## Saccharomyces cerevisiae STE18 Guanine nucleotide-binding protein subunit gamma

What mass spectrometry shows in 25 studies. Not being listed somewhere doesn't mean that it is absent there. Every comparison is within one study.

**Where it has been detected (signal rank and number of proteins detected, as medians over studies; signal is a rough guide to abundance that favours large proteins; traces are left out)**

* cultured cells: rank 2100 of 3700 (19 studies, middle half 1900 to 2500)

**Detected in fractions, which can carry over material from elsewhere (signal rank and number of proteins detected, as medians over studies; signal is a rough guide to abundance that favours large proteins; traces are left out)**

* cultured cells, mitochondria: rank 690 of 4100 (1 study)
* cultured cells, 12,000 g pellet: rank 820 of 3600 (1 study)
* cultured cells, vacuolar membrane: rank 700 of 2600 (1 study)
* cultured cells, 24,000 g pellet: rank 990 of 3400 (1 study)
* cultured cells, 6,000 g pellet: rank 1100 of 4000 (1 study)

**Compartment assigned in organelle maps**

* plasma membrane: yeast cells

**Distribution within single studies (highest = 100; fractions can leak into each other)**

* fractions of cultured cells: carbonate-washed membranes 100, ER membranes, Rtn1 immunoisolation 84, crude membranes 52, whole 25
* fractions of cultured cells: 12,000 g pellet 100, 6,000 g pellet 82, 3,000 g pellet 74, 1,000 g pellet 73, down to 78,000 g pellet 31

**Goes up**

* two-compartment scale-down system with glucose gradients vs single well-mixed chemostat — glucose-limited chemostat cultures of Saccharomyces cerevisiae CEN.PK113-7D — 1.6× (n=18)

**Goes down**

* tunicamycin (4 h) vs untreated — wild-type Saccharomyces cerevisiae cells grown in SCD medium — 2.1× (n=4)
* desiccated and rehydrated soluble fraction vs total lysate — clarified lysate of Saccharomyces cerevisiae BY4742 cells from log-phase culture — 2× (n=3)
* 8 mM DTT (2 h) vs untreated — whole-cell homogenate of Saccharomyces cerevisiae (strain SSY122) cells grown in SCD medium — 1.8× (n=3)

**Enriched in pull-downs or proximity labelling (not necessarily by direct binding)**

* intermembrane space APEX vs no APEX, wild type — streptavidin pull-downs of biotinylated proteins from isolated mitochondria of Saccharomyces cerevisiae — quantified only in WT IMS-APEX (n=4)

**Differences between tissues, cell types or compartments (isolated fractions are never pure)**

* Elo3-isolated ER membranes vs whole cell lysate — Saccharomyces cerevisiae cells expressing Elo3 bait grown in SCD complete medium — 2.8× higher (n=3)
* Rtn1-isolated ER membranes vs whole cell lysate — Saccharomyces cerevisiae cells expressing Rtn1 bait grown in SCD complete medium — 2.6× higher (n=3)

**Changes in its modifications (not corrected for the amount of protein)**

* S7 phosphorylation (P18852): nitrogen starvation vs exponential growth, wild type — Saccharomyces cerevisiae wild-type cells grown in synthetic dextrose complete medium — 1.6× lower (n=6)